Phosphosite changes after Ybx1 knockdown in mouse Ba/F3 cells expressing JAK2 V617F (rows 1–257 of 2063)

Ba/F3 are murine pro-B cells that normally depend on interleukin-3; expressing the activating JAK2 V617F mutation found in myeloproliferative neoplasms makes them grow without cytokine. Ybx1 is a Y-box RNA-binding protein involved in pre-mRNA splicing and translation, and it is phosphorylated downstream of mutant Jak2. Here Ybx1 was depleted with two independent shRNAs and compared with a non-targeting shRNA by phosphopeptide enrichment and label-free mass spectrometry.

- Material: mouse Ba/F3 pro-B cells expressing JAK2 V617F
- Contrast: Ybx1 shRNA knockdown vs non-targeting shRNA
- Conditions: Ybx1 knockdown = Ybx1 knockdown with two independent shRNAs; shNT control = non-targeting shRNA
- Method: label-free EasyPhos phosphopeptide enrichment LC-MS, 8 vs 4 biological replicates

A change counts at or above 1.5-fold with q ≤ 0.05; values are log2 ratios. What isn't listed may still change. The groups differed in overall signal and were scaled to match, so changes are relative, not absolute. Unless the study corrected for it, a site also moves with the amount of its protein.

Of 12227 phosphorylation sites tested, 1077 were higher and 986 lower in “Ybx1 knockdown” than in “shNT control”.

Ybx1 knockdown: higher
- Larp7 T335, La-related protein 7 [Q05CL8]	+5.8, 8/8 agree
- Prp4k S143 and/or S145, Serine/threonine-protein kinase PRP4 homolog [Q61136]	+4.7, 8/8 agree
- Nolc1 S626, Nucleolar and coiled-body phosphoprotein 1 [E9Q5C9]	+4.3, 8/8 agree
- 5730455P16Rik S18, Protein Njmu-R1 [Q9CYI0]	+4.0, 6/6 agree
- Dnajc5 S12, DnaJ homolog subfamily C member 5 [P60904]	+3.9, 8/8 agree
- Srrm2 S349, Serine/arginine repetitive matrix protein 2 [Q8BTI8]	+3.8, 8/8 agree
- Ccdc61 S332, Centrosomal protein CCDC61 [Q3UJV1]	+3.8, 7/7 agree
- Lin37 S138, Protein lin-37 homolog [Q9D8N6]	+3.6, 8/8 agree
- Psip1 S105, PC4 and SFRS1-interacting protein [Q99JF8]	+3.5, 7/7 agree
- Ralgapa1 S772, Ral GTPase-activating protein subunit alpha-1 [Q6GYP7]	+3.5, 7/7 agree
- Mus81 S95, Crossover junction endonuclease MUS81 [Q91ZJ0]	+3.4, 7/7 agree
- Rbm42 S133, RNA-binding protein 42 [Q91V81]	+3.4, 5/5 agree
- Mcm4 S3, DNA replication licensing factor MCM4 [P49717]	+3.3, 8/8 agree
- Srrm2 S351, Serine/arginine repetitive matrix protein 2 [Q8BTI8]	+3.3, 8/8 agree
- Znf592 S39, Zinc finger protein 592 [Q8BHZ4]	+3.3, 8/8 agree
- Rps6kc1 S426, Ribosomal protein S6 kinase delta-1 [Q8BLK9]	+3.2, 8/8 agree
- Supt16h S982, FACT complex subunit SPT16 [Q920B9]	+3.2, 8/8 agree
- Itpkb S181, Kinase [B2RXC2]	+3.2, 8/8 agree
- Larp7 S334, La-related protein 7 [Q05CL8]	+3.1, 8/8 agree
- Sgta S309, Small glutamine-rich tetratricopeptide repeat-containing protein alpha [Q8BJU0]	+3.0, 2/2 agree
- Taf3 T339, Transcription initiation factor TFIID subunit 3 [Q5HZG4]	+3.0, 7/7 agree
- Pip5k1c S554, Phosphatidylinositol 4-phosphate 5-kinase type-1 gamma [O70161]	+2.9, 5/5 agree
- Bmp2k S676, BMP-2-inducible protein kinase [Q91Z96]	+2.9, 8/8 agree
- Zc3h11a S743, Zinc finger CCCH domain-containing protein 11A [Q6NZF1]	+2.9, 8/8 agree
- Larp4b S526, La-related protein 4B [Q6A0A2]	+2.9, 7/7 agree
- Bcl2l13 S387, Bcl-2-like protein 13 [P59017]	+2.8, 8/8 agree
- Itpkb S179, Kinase [B2RXC2]	+2.8, 8/8 agree
- Mki67 S1955, Proliferation marker protein Ki-67 [E9PVX6]	+2.8, 7/7 agree
- Cenpc S158, Centromere protein C [P49452]	+2.7, 7/7 agree
- Prrc2a S350, Protein PRRC2A [Q7TSC1]	+2.6, 7/8 agree
- Sash3 S42, SAM and SH3 domain-containing protein 3 [Q8K352]	+2.6, 8/8 agree
- Prrc2a S342, Protein PRRC2A [Q7TSC1]	+2.6, 7/8 agree
- Sipa1l1 S1628, Signal-induced proliferation-associated 1-like protein 1 [Q8C0T5]	+2.5, 6/6 agree
- Ivns1abp S325, Influenza virus NS1A-binding protein homolog [Q920Q8]	+2.5, 2/2 agree
- Lat S87, Linker for activation of T-cells family member 1 [O54957]	+2.5, 8/8 agree
- Ccsap S222, Centriole, cilia and spindle-associated protein [Q8QZT2]	+2.4, 8/8 agree
- Ranbp2 S2088, E3 SUMO-protein ligase RanBP2 [Q9ERU9]	+2.4, 4/4 agree
- Rock2 S442, Rho-associated protein kinase 2 [P70336]	+2.4, 8/8 agree
- Hnrnpf S104, Heterogeneous nuclear ribonucleoprotein F [Q9Z2X1]	+2.3, 7/7 agree
- Prp4k S180, Serine/threonine-protein kinase PRP4 homolog [Q61136]	+2.3, 5/5 agree
- Spag9 S329, C-Jun-amino-terminal kinase-interacting protein 4 [Q58A65]	+2.3, 7/7 agree
- Polr2a S1875, DNA-directed RNA polymerase II subunit RPB1 [P08775]	+2.3, 6/6 agree
- Rabep1 S407, Rab GTPase-binding effector protein 1 [O35551]	+2.2, 8/8 agree
- Adrm1 T217, Proteasomal ubiquitin receptor ADRM1 [Q9JKV1]	+2.2, 7/7 agree
- Sipa1l3 S94, Signal-induced proliferation-associated 1-like protein 3 [G3X9J0]	+2.2, 8/8 agree
- Rbbp6 S246 and/or S247 and/or S248, E3 ubiquitin-protein ligase RBBP6 [P97868]	+2.2, 7/7 agree
- Setd2 S624, Histone-lysine N-methyltransferase SETD2 [E9Q5F9]	+2.1, 8/8 agree
- Prpf40a S881, Pre-mRNA-processing factor 40 homolog A [Q9R1C7]	+2.0, 8/8 agree
- Ino80 S238, Chromatin-remodeling ATPase INO80 [Q6ZPV2]	+2.0, 3/3 agree
- Hdgfl2 S229, Hepatoma-derived growth factor-related protein 2 [Q3UMU9]	+2.0, 8/8 agree
- Nucks1 T202, Nuclear ubiquitous casein and cyclin-dependent kinase substrate 1 [Q80XU3]	+2.0, 8/8 agree
- Fzr1 T32, Fizzy-related protein homolog [Q9R1K5]	+2.0, 8/8 agree
- Txlna S523, Alpha-taxilin [Q6PAM1]	+2.0, 6/6 agree
- Dnttip2 S178, Deoxynucleotidyltransferase terminal-interacting protein 2 [Q8R2M2]	+2.0, 5/5 agree
- Mki67 S2052, Proliferation marker protein Ki-67 [E9PVX6]	+2.0, 8/8 agree
- Casc3 S145, Protein CASC3 [Q8K3W3]	+2.0, 8/8 agree
- Ybx3 S328, Y-box-binding protein 3 [Q9JKB3]	+2.0, 8/8 agree
- Tp53bp1 T543, TP53-binding protein 1 [P70399]	+2.0, 7/7 agree
- Numa1 S1774, Nuclear mitotic apparatus protein 1 [E9Q7G0]	+2.0, 7/8 agree
- Tlk1 S94, Serine/threonine-protein kinase tousled-like 1 [Q8C0V0]	+2.0, 6/6 agree
- Baz1a S864, Bromodomain adjacent to zinc finger domain protein 1A [O88379]	+2.0, 8/8 agree
- Prkce S337, Protein kinase C epsilon type [P16054]	+2.0, 8/8 agree
- Ptprc S1229, Receptor-type tyrosine-protein phosphatase C [P06800]	+1.9, 8/8 agree
- Fzr1 S39, Fizzy-related protein homolog [Q9R1K5]	+1.9, 4/4 agree

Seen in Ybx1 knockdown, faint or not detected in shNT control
- Dhx8 S250 and/or S252 and/or S254, ATP-dependent RNA helicase DHX8 [A2A4P0]	8/8 replicates
- Ralgapa1 S739, Ral GTPase-activating protein subunit alpha-1 [Q6GYP7]	8/8 replicates
- Samsn1 S21, SAM domain-containing protein SAMSN-1 [P57725]	8/8 replicates
- Rb1 S601, Retinoblastoma-associated protein [P13405]	7/8 replicates
- Tcof1 S1021, Treacle protein [O08784]	7/8 replicates
- Ubap2l S474, Ubiquitin-associated protein 2-like [Q80X50]	8/8 replicates
- Gpatch8 S753, G patch domain-containing protein 8 [A2A6A1]	7/8 replicates
- Daxx T523, Death domain-associated protein 6 [O35613]	8/8 replicates
- Prr12 T1555 and/or S1562, Proline-rich protein 12 [E9PYL2]	8/8 replicates
- Prrc2c S2638, Protein PRRC2C [Q3TLH4]	8/8 replicates
- Rock1 S1105, Rho-associated protein kinase 1 [P70335]	7/8 replicates
- Eif4ebp1 S5, Eukaryotic translation initiation factor 4E-binding protein 1 [Q60876]	7/8 replicates
- Copa S402, Coatomer subunit alpha [Q8CIE6]	8/8 replicates
- Ddx5 S5, Probable ATP-dependent RNA helicase DDX5 [Q61656]	7/8 replicates
- Fip1l1 S541, Pre-mRNA 3'-end-processing factor FIP1 [Q9D824]	7/8 replicates
- Enah S740, Protein enabled homolog [Q03173]	8/8 replicates
- Palm T141, Paralemmin-1 [Q9Z0P4]	7/8 replicates
- Wdr44 S27, WD repeat-containing protein 44 [Q6NVE8]	8/8 replicates
- Mki67 S1189, Proliferation marker protein Ki-67 [E9PVX6]	8/8 replicates
- Nop2 S59, 28S rRNA (cytosine-C(5))-methyltransferase [Q922K7]	8/8 replicates
- Evi2b S303, Protein EVI2B [Q8VD58]	7/8 replicates
- Irs2 T517, Insulin receptor substrate 2 [P81122]	7/8 replicates
- Srrm2 S344, Serine/arginine repetitive matrix protein 2 [Q8BTI8]	8/8 replicates
- Map4k2 S328, Mitogen-activated protein kinase kinase kinase kinase 2 [Q61161]	8/8 replicates
- Itgb1bp1 S14, Integrin beta-1-binding protein 1 [O35671]	8/8 replicates
- Senp6 S938, Sentrin-specific protease 6 [Q6P7W0]	8/8 replicates
- Stim2 S650, Stromal interaction molecule 2 [P83093]	7/8 replicates
- Samsn1 S328, SAM domain-containing protein SAMSN-1 [P57725]	7/8 replicates
- Prrc2a S1118, Protein PRRC2A [Q7TSC1]	7/8 replicates
- Gsk3b S9, Glycogen synthase kinase-3 beta [Q9WV60]	8/8 replicates
- Cdk12 S331, Cyclin-dependent kinase 12 [Q14AX6]	8/8 replicates
- Larp4 S396, La-related protein 4 [Q8BWW4]	7/8 replicates
- Ilf3 S814, Interleukin enhancer-binding factor 3 [Q9Z1X4]	8/8 replicates
- Trak2 S779, Trafficking protein, kinesin binding 2 [Q6P9N8]	8/8 replicates
- Skic2 S766 and/or S768 and/or S772, Superkiller complex protein 2 [Q6NZR5]	8/8 replicates
- Slc4a7 S1008, Anion exchange protein [Q8BTY2]	7/8 replicates
- Add2 S594, Beta-adducin [Q9QYB8]	8/8 replicates
- Tgs1 S528, Trimethylguanosine synthase [Q923W1]	7/8 replicates
- Ppfibp1 S961, Liprin-beta-1 [Q8C8U0]	8/8 replicates
- Fmnl1 S1021, Formin-like protein 1 [Q9JL26]	8/8 replicates
- Ensa S2, Alpha-endosulfine [P60840]	8/8 replicates
- Mark2 S532, Serine/threonine-protein kinase MARK2 [Q05512]	7/8 replicates
- Tra2a S16 and/or S18, Transformer-2 protein homolog alpha [Q6PFR5]	8/8 replicates
- Arid4a S1080, AT-rich interactive domain-containing protein 4A [F8VPQ2]	7/8 replicates
- Taf2 S1099 and/or S1103, Transcription initiation factor TFIID subunit 2 [Q8C176]	8/8 replicates
- Mapk1ip1l S2, MAPK-interacting and spindle-stabilizing protein-like [Q8BH93]	7/8 replicates
- Tnrc18 S925, Trinucleotide repeat-containing gene 18 protein [Q80WC3]	8/8 replicates
- Ubap1 S146, Ubiquitin-associated protein 1 [Q8BH48]	8/8 replicates
- Cbfa2t2 S255, Protein CBFA2T2 [O70374]	7/8 replicates
- Rrp15 S224, RRP15-like protein [Q9CYX7]	7/8 replicates
- Optn S345, Optineurin [Q8K3K8]	7/8 replicates
- Nup214 T1958, Nuclear pore complex protein Nup214 [Q80U93]	7/8 replicates
- Numb S636, Protein numb homolog [Q9QZS3]	7/8 replicates
- Fcho2 S402, F-BAR domain only protein 2 [Q3UQN2]	7/8 replicates
- Trak2 S783, Trafficking protein, kinesin binding 2 [Q6P9N8]	7/8 replicates
- Smg5 S2, Nonsense-mediated mRNA decay factor SMG5 [Q6ZPY2]	7/8 replicates
- Pphln1 S224, Periphilin-1 [Q8K2H1]	8/8 replicates
- Pmf1 S5 and/or S8, Polyamine-modulated factor 1 [Q9CPV5]	7/8 replicates
- Prrc2a T995, Protein PRRC2A [Q7TSC1]	7/8 replicates
- Hivep1 S493 and/or S496, Zinc finger protein 40 [Q03172]	8/8 replicates
- Tbcb S150, Tubulin-folding cofactor B [Q9D1E6]	7/8 replicates
- Erbin S639, Erbin [Q80TH2]	7/8 replicates
- Kif1c S674 and/or S676, Kinesin-like protein KIF1C [O35071]	8/8 replicates
- Dennd4a S950, DENN domain containing 4A [E9Q8V6]	7/8 replicates
- Plcg1 S1263, 1-phosphatidylinositol 4,5-bisphosphate phosphodiesterase gamma-1 [Q62077]	7/8 replicates

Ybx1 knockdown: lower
- Kif18b S558, Kinesin-like protein KIF18B [Q6PFD6]	-4.9, 2/2 agree
- Srrm1 S528, Serine/arginine repetitive matrix protein 1 [Q52KI8]	-4.7, 8/8 agree
- Ncf2 S312, Neutrophil cytosol factor 2 [O70145]	-4.5, 2/2 agree
- Kif18b S561, Kinesin-like protein KIF18B [Q6PFD6]	-4.5, 6/6 agree
- Tex2 S737, Testis-expressed protein 2 [Q6ZPJ0]	-4.3, 8/8 agree
- Tex2 S745, Testis-expressed protein 2 [Q6ZPJ0]	-3.6, 7/7 agree
- Fam83h S904, Protein FAM83H [Q148V8]	-3.5, 5/5 agree
- Pdlim2 S205, PDZ and LIM domain protein 2 [Q8R1G6]	-3.4, 2/2 agree
- Renbp S409, N-acylglucosamine 2-epimerase [P82343]	-3.3, 4/4 agree
- Ncbp1 S7, Nuclear cap-binding protein subunit 1 [Q3UYV9]	-3.2, 8/8 agree
- Casc3 S263, Protein CASC3 [Q8K3W3]	-3.1, 2/2 agree
- Clspn S551, Claspin [Q80YR7]	-3.0, 5/5 agree
- Srrm2 S2638, Serine/arginine repetitive matrix protein 2 [Q8BTI8]	-3.0, 4/4 agree
- H2bc7 S57, Histone H2B type 1-F/J/L [P10853]	-3.0, 2/2 agree
- Nfil3 S275, Nuclear factor interleukin-3-regulated protein [O08750]	-2.9, 7/7 agree
- Aco2 S559, Aconitate hydratase, mitochondrial [Q99KI0]	-2.9, 8/8 agree
- Polr2a T1912, DNA-directed RNA polymerase II subunit RPB1 [P08775]	-2.8, 5/5 agree
- Prrc2a S1104, Protein PRRC2A [Q7TSC1]	-2.8, 7/7 agree
- Tra2b S95, Transformer-2 protein homolog beta [P62996]	-2.8, 8/8 agree
- Ralbp1 S29, RalA-binding protein 1 [Q62172]	-2.7, 8/8 agree
- Tra2b S99, Transformer-2 protein homolog beta [P62996]	-2.7, 8/8 agree
- Arhgap27 S469, Rho GTPase-activating protein 27 [A2AB59]	-2.6, 7/7 agree
- Prr12 S859, Proline-rich protein 12 [E9PYL2]	-2.6, 7/7 agree
- Sltm S939, SAFB-like transcription modulator [Q8CH25]	-2.6, 7/7 agree
- Slc9a1 S697, Sodium/hydrogen exchanger 1 [Q61165]	-2.6, 7/7 agree
- Ssr1 S281, Translocon-associated protein subunit alpha [Q9CY50]	-2.5, 2/2 agree
- Stub1 S20, E3 ubiquitin-protein ligase CHIP [Q9WUD1]	-2.4, 8/8 agree
- Rpl13 S140, Large ribosomal subunit protein eL13 [P47963]	-2.4, 8/8 agree
- Rbm10 S50, RNA-binding protein 10 [Q99KG3-2]	-2.4, 2/2 agree
- Map2k1 T292, Dual specificity mitogen-activated protein kinase kinase 1 [P31938]	-2.4, 3/3 agree
- Anapc1 S518 and/or S522, Anaphase-promoting complex subunit 1 [P53995]	-2.4, 8/8 agree
- Gmip S440, GEM-interacting protein [Q6PGG2]	-2.4, 6/8 agree
- Eif3f S262, Eukaryotic translation initiation factor 3 subunit F [Q9DCH4]	-2.3, 8/8 agree
- Tcof1 S142, Treacle protein [O08784]	-2.3, 7/7 agree
- Ikzf2 S369, Zinc finger protein Helios [P81183]	-2.3, 7/7 agree
- Abcf1 S225, ATP-binding cassette sub-family F member 1 [Q6P542]	-2.3, 7/7 agree
- Eif3m S337, Eukaryotic translation initiation factor 3 subunit M [Q99JX4]	-2.2, 8/8 agree
- Rps6kb2 S416, Ribosomal protein S6 kinase beta-2 [Q9Z1M4]	-2.2, 5/5 agree
- Riok2 S433, Serine/threonine-protein kinase RIO2 [Q9CQS5]	-2.2, 8/8 agree
- Dcaf8 S100, DDB1- and CUL4-associated factor 8 [Q8N7N5]	-2.2, 8/8 agree
- Vamp8 T54, Vesicle-associated membrane protein 8 [O70404]	-2.2, 8/8 agree
- Lrrfip1 S614, Leucine-rich repeat flightless-interacting protein 1 [Q3UZ39]	-2.1, 2/2 agree
- Aebp2 S131, Zinc finger protein AEBP2 [Q9Z248]	-2.1, 8/8 agree
- Stx4 S117, Syntaxin-4 [P70452]	-2.1, 4/4 agree
- Taf3 T333, Transcription initiation factor TFIID subunit 3 [Q5HZG4]	-2.1, 6/6 agree
- Pcm1 S1432, Pericentriolar material 1 protein [Q9R0L6]	-2.0, 8/8 agree
- Gmip S436, GEM-interacting protein [Q6PGG2]	-2.0, 6/8 agree
- Iws1 S295, Protein IWS1 homolog [Q8C1D8]	-2.0, 7/7 agree
- Senp3 S226, Sentrin-specific protease 3 [Q9EP97]	-2.0, 5/5 agree
- Znf740 S19, Zinc finger protein 740 [Q6NZQ6]	-2.0, 4/4 agree
- Zc3h13 S332, Zinc finger CCCH domain-containing protein 13 [E9Q784]	-2.0, 8/8 agree
- Psen1 S365, Presenilin-1 [P49769]	-2.0, 3/3 agree
- Nasp S466, Nuclear autoantigenic sperm protein [Q99MD9]	-1.9, 4/4 agree
- Mta3 S425, Metastasis-associated protein MTA3 [Q924K8]	-1.9, 7/8 agree
- Wdr90 S20, WD repeat-containing protein 90 [Q6ZPG2]	-1.9, 7/7 agree
- C2cd5 S323, C2 domain-containing protein 5 [Q7TPS5]	-1.9, 2/2 agree
- Ybx1 S30, Y-box-binding protein 1 [P62960]	-1.9, 8/8 agree
- Incenp S190, Inner centromere protein [Q9WU62]	-1.9, 4/4 agree
- Srrm1 S550, Serine/arginine repetitive matrix protein 1 [Q52KI8]	-1.9, 7/7 agree
- Tmpo T207, Lamina-associated polypeptide 2, isoforms beta/delta/epsilon/gamma [Q61029]	-1.9, 5/5 agree
- Csf2rb S789, Cytokine receptor common subunit beta [P26955]	-1.8, 2/2 agree
- Mfsd1 S20, Lysosomal dipeptide transporter MFSD1 [Q9DC37]	-1.8, 6/6 agree
- Hmces S302, Abasic site processing protein HMCES [Q8R1M0]	-1.8, 8/8 agree
- Trim3 S437, Tripartite motif-containing protein 3 [Q9R1R2]	-1.8, 6/6 agree

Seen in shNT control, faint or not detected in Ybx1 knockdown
- Prpsap2 S227, Phosphoribosyl pyrophosphate synthase-associated protein 2 [Q8R574]	4/4 replicates
- Mynn S263, Myoneurin [Q99MD8]	4/4 replicates
- Jmjd1c S471, Probable JmjC domain-containing histone demethylation protein 2C [Q69ZK6]	4/4 replicates
- Znf592 S346, Zinc finger protein 592 [Q8BHZ4]	4/4 replicates
- Rock2 S1374, Rho-associated protein kinase 2 [P70336]	4/4 replicates
- Etv6 S215, Transcription factor ETV6 [P97360]	4/4 replicates
- Git2 S359, ARF GTPase-activating protein GIT2 [Q9JLQ2]	4/4 replicates
- Hnrnpk S420, Heterogeneous nuclear ribonucleoprotein K [P61979]	4/4 replicates
- Stim1 S257, Stromal interaction molecule 1 [P70302]	4/4 replicates
- Ybx1 T28, Y-box-binding protein 1 [P62960]	4/4 replicates
- Wbp11 S600, WW domain-binding protein 11 [Q923D5]	4/4 replicates
- Irf2bpl S313, Probable E3 ubiquitin-protein ligase IRF2BPL [Q8K3X4]	4/4 replicates
- Ncor1 S509, Nuclear receptor corepressor 1 [Q60974]	4/4 replicates
- Srrm1 S713, Serine/arginine repetitive matrix protein 1 [Q52KI8]	4/4 replicates
- Bcl2l13 S300, Bcl-2-like protein 13 [P59017]	4/4 replicates
- Tex2 S269, Testis-expressed protein 2 [Q6ZPJ0]	4/4 replicates
- Cbx4 S291, E3 SUMO-protein ligase CBX4 [O55187]	4/4 replicates
- Zfp646 S521, Zinc finger protein 646 [Q6NV66]	4/4 replicates
- Ranbp2 S1831, E3 SUMO-protein ligase RanBP2 [Q9ERU9]	4/4 replicates
- Smim13 S61, Small integral membrane protein 13 [E9Q942]	4/4 replicates
- Heph T76, Hephaestin [Q9Z0Z4]	4/4 replicates
- Gbf1 S1477, Golgi-specific brefeldin A-resistance guanine nucleotide exchange factor 1 [Q6DFZ1]	4/4 replicates
- Tjp3 S584, Tight junction protein ZO-3 [Q9QXY1]	4/4 replicates
- Gpbp1l1 T353, Vasculin-like protein 1 [Q6NZP2]	4/4 replicates
- Cep152 S1561, Centrosomal protein of 152 kDa [A2AUM9]	4/4 replicates
- Pacrgl S43, PACRG-like protein [Q9D3X5]	4/4 replicates
- Znf513 S96 and/or S99, Zinc finger protein 513 [Q6PD29]	4/4 replicates
- Ap4e1 S857, AP-4 complex subunit epsilon-1 [Q80V94]	4/4 replicates
- Lpin1 S483, Phosphatidate phosphatase LPIN1 [Q91ZP3]	4/4 replicates
- Triobp S1101, TRIO and F-actin-binding protein [Q99KW3]	4/4 replicates
- Chd8 S2520, Chromodomain-helicase-DNA-binding protein 8 [Q09XV5]	4/4 replicates
- Slc39a6 S476, Zinc transporter ZIP6 [Q8C145]	4/4 replicates
- Mavs S220, Mitochondrial antiviral-signaling protein [Q8VCF0]	4/4 replicates
- Tsc22d2 T195, TSC22 domain family protein 2 [E9Q7M2]	4/4 replicates
- Ube2q1 S217, Ubiquitin-conjugating enzyme E2 Q1 [Q7TSS2]	4/4 replicates
- Trim24 S688, Transcription intermediary factor 1-alpha [Q64127]	4/4 replicates
- Ythdc1 S122, YTH domain-containing protein 1 [E9Q5K9]	4/4 replicates
- Diaph3 T675, Protein diaphanous homolog 3 [Q9Z207]	4/4 replicates
- Plekhg3 S12, Pleckstrin homology domain-containing family G member 3 [Q4VAC9]	4/4 replicates
- Tbc1d16 T98 and/or S101, TBC1 domain family, member 16 [A2ABG4]	4/4 replicates
- Ehmt1 T671, Histone-lysine N-methyltransferase EHMT1 [Q5DW34]	4/4 replicates
- P2ry14 T335, P2Y purinoceptor 14 [Q9ESG6]	4/4 replicates
- Leo1 S295, RNA polymerase-associated protein LEO1 [Q5XJE5]	4/4 replicates
- Zc3h7b S217, Zinc finger CCCH type containing 7B [F8VPP8]	4/4 replicates
- Tpi1 S212, Triosephosphate isomerase [P17751]	4/4 replicates
- Ap4e1 S853, AP-4 complex subunit epsilon-1 [Q80V94]	4/4 replicates
- Rnf214 S36, RING finger protein 214 [Q8BFU3]	4/4 replicates
- Kdm2b T468 and/or S470, Lysine-specific demethylase 2B [Q6P1G2]	4/4 replicates
- Sos1 S1147, Son of sevenless homolog 1 [Q62245]	4/4 replicates
- Brwd3 S1482, Bromodomain and WD repeat-containing protein 3 [A2AHJ4]	4/4 replicates
- Hdgfl2 T204, Hepatoma-derived growth factor-related protein 2 [Q3UMU9]	4/4 replicates
- Arpp19 S10, cAMP-regulated phosphoprotein 19 [P56212]	4/4 replicates
- Msi2 S6, RNA-binding protein Musashi homolog 2 [Q920Q6]	4/4 replicates
- Usp14 T235, Ubiquitin carboxyl-terminal hydrolase 14 [Q9JMA1]	4/4 replicates
- Nexn S16, Nexilin [Q7TPW1]	4/4 replicates
- Tlr4 S788 and/or T791, Toll-like receptor 4 [Q9QUK6]	4/4 replicates
- Dennd1a S592, DENN domain-containing protein 1A [Q8K382]	4/4 replicates
- Arap3 S1438, Arf-GAP with Rho-GAP domain, ANK repeat and PH domain-containing protein 3 [Q8R5G7]	4/4 replicates
- Snx16 S83, Sorting nexin-16 [Q8C080]	4/4 replicates
- Phrf1 S13, PHD and RING finger domain-containing protein 1 [A6H619]	4/4 replicates
- Rab8b S182, Ras-related protein Rab-8B [P61028]	4/4 replicates
- Melk S452, Maternal embryonic leucine zipper kinase [Q61846]	4/4 replicates
- Pcm1 S1315, Pericentriolar material 1 protein [Q9R0L6]	4/4 replicates
- Hemgn S435, Hemogen [Q9ERZ0]	4/4 replicates

Many of the shifted sites sit on splicing and RNA-processing proteins such as Srrm1, Srrm2, Tra2b, Prp4k and Larp7, which fits Ybx1's role in mRNA processing. The Ybx1 T28 site was not detected in knockdown cells, consistent with reduced Ybx1 protein. Phosphosite intensities are not corrected for changes in the amount of each protein.